**PF3D7_0401800 Plasmodium RESA N-terminal domain-containing protein, Plasmodium falciparum [Q8I207]**

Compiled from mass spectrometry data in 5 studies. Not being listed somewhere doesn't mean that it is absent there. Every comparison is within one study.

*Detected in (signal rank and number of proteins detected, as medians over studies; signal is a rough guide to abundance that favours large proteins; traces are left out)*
cultured cells — rank 84 of 3500 (3 studies, 27 to 560)
asexual blood stage (Plasmodium falciparum with Homo sapiens) — rank 180 of 5900 (1 study)
cultured cells (Plasmodium falciparum with Homo sapiens) — rank 470 of 2500 (1 study)
gametocytes — rank 760 of 4300 (1 study)

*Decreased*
DPL deletion vs wild type, day 6 — Plasmodium falciparum IGP2 gametocytes in cultured human red blood cells — 2.2× (n=4)
DPL deletion vs wild type, day 9 — Plasmodium falciparum IGP2 gametocytes in cultured human red blood cells — 1.6× (n=4)
DPL deletion vs wild type, day 12 — Plasmodium falciparum IGP2 gametocytes in cultured human red blood cells — 2× (n=4)